== Danio rerio fabp4b Adipocyte fatty acid-binding protein ==

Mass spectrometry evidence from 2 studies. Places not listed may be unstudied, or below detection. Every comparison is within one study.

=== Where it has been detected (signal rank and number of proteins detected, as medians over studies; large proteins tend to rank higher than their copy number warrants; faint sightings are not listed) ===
- eye [#180 of 1700 (2 studies, 170 to 200)]

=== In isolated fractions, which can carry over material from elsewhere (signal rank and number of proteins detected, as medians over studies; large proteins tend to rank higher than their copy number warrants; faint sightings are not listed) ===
- retina photoreceptors, outer segments [#210 of 1000 (1 study)]

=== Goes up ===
- whole eyes of adult zebrafish | bbs1 knockout vs wild type | 1.5× (n=4)